Xenopus laevis gltp-a – Glycolipid transfer protein A

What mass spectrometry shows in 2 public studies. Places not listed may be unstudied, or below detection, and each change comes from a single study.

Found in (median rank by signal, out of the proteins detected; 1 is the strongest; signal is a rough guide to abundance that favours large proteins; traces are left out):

oocytes	#2500 of 5100 (1 study)

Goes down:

dexamethasone (24 h) vs not induced, in Xenopus laevis A6-MCI kidney epithelial cells (inducible Multicilin): 1.5-fold (n=3)
dexamethasone (48 h) vs not induced, in Xenopus laevis A6-MCI kidney epithelial cells (inducible Multicilin): 2.1-fold (n=3)
dexamethasone (72 h) vs not induced, in Xenopus laevis A6-MCI kidney epithelial cells (inducible Multicilin): 1.9-fold (n=3)